Title: KLHDC10 Kelch domain-containing protein 10 in Homo sapiens

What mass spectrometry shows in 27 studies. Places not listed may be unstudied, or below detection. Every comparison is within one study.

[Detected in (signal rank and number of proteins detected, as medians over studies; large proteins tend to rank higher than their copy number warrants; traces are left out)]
- melanoma cells — rank 3600 of 7400 (1 study)
- MIA PaCa-2 cells — rank 5400 of 8600 (1 study)
- HEK293 cells — rank 4900 of 7000 (1 study)
- HCT116 cells — rank 5400 of 8300 (1 study)
- iPSC-derived dopaminergic neurons — rank 5500 of 8800 (1 study)
- PC-3 cells — rank 5800 of 9000 (1 study)
- SW480 cells — rank 5700 of 8500 (1 study)
- HEK293T cells — rank 5800 of 8600 (2 studies, 4900 to 6700)
- 1321N1 cells — rank 6800 of 11000 (1 study)
- MDA-MB-468 cells — rank 7200 of 11000 (1 study)
- LS180 cells — rank 7600 of 11000 (1 study)

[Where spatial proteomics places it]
- cytosol — NCI-H2009 cells

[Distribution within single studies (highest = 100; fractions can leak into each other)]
- TANOUE cells 100, SEM cells 85, MN-60 cells 77, RPMI-8402 cells 74, down to MOLT-14 cells 18

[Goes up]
- covalent PIN1 inhibitor CL71 vs DMSO — cultured human cells — 1.4× (n=2)
- WEHI-092 (10 µM, 6 h) vs DMSO — human DLD-1 colorectal cancer cells — 1.8× (n=5)
- WEHI-092 (6 h) vs DMSO — human DLD-1 colorectal adenocarcinoma cells — 1.8× (n=5)
- MLN4924 (2 µM, 24 h) vs DMSO — human HEK293T cells — 2.4× (n=3)
- MG132 (from 2 h after infection) vs no MG132, in vaccinia virus infection at 12 h — human HFFF-TERT fibroblasts — 1.6× (n=3)
- 8 uM Bortezomib (4 h) vs untreated, senescent cells — human IMR90 lung fibroblasts — 1.7× (n=4)
- day 1 vs day 0 of neuronal differentiation — H9 human embryonic stem cells differentiating into induced neurons by NGN2 induction — 2.1× (n=2)
- day 2 vs day 0 of neuronal differentiation — H9 human embryonic stem cells differentiating into induced neurons by NGN2 induction — 2.5× (n=2)
- day 4 vs day 0 of neuronal differentiation — H9 human embryonic stem cells differentiating into induced neurons by NGN2 induction — 2.5× (n=2)
- day 6 vs day 0 of neuronal differentiation — H9 human embryonic stem cells differentiating into induced neurons by NGN2 induction — 2.7× (n=2)
- day 12 vs day 0 of neuronal differentiation — H9 human embryonic stem cells differentiating into induced neurons by NGN2 induction — 2.4× (n=2)
- differentiation day 3 (72 h) vs proliferating myoblasts (day -1) — immortalized human KM155C25 skeletal muscle satellite cells — 1.4× (n=3)
- differentiation day 4 (96 h) vs proliferating myoblasts (day -1) — immortalized human KM155C25 skeletal muscle satellite cells — 1.5× (n=3)
- WEHI-092 (10 µM, 24 h) vs DMSO — human MDA-MB-231 breast cancer cells — 1.7× (n=5)
- WEHI-092 (24 h) vs DMSO — human MDA-MB-231 breast cancer cells — 1.7× (n=5)

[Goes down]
- Torin vs DMSO — cultured human cells (FamC set) — 1.6× (n=4)
- PRLX-93936 (500 nM, 10 h) vs DMSO — human PANC-1 pancreatic cancer cells — 2.3× (n=3)
- SW620 vs SW480 cells — human SW620 colorectal adenocarcinoma cells vs human SW480 colorectal adenocarcinoma cells — 1.8× (n=3)

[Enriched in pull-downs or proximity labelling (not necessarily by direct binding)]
- ubiquitin pull-down vs empty beads — Strep-Tactin pull-downs from human HEK293T cell lysate — quantified only in ubiquitin (n=3)
- Af1521 beads vs empty beads, with wild-type PARP14 expressed — Af1521 macrodomain pull-downs from human HEK293T cells expressing YFP-PARP14 vs empty control-bead pull-downs from human HEK293T cells expressing YFP-PARP14 — quantified only in WT Af1521 (n=5, technical repeats)
- Af1521 beads vs empty beads, with macrodomain 1 mutant PARP14 expressed — Af1521 macrodomain pull-downs from human HEK293T cells expressing YFP-PARP14 vs empty control-bead pull-downs from human HEK293T cells expressing YFP-PARP14 — quantified only in MD1 Af1521 (n=5, technical repeats)
- FLAG-STREP-Elongin-C/MYC-Elongin-B pull-down vs FLAG-STREP empty vector pull-down — anti-FLAG/STREP affinity purifications from human HEK293T cells — quantified only in Elongin-C bait (n=3)
- NEDD8 bait vs empty beads — affinity enrichments from human SH-SY5Y cell extracts — quantified only in NEDD8 (n=3)
- Myc-PKC alpha wild-type pull-down vs empty vector pull-down — anti-Myc pull-downs from human U87MG glioblastoma cells transfected with Myc-tagged PKC alpha constructs — quantified only in PKCa WT (n=3)
- Myc-PKC alpha D463H pull-down vs empty vector pull-down — anti-Myc pull-downs from human U87MG glioblastoma cells transfected with Myc-tagged PKC alpha constructs — quantified only in PKCa D463H (n=3)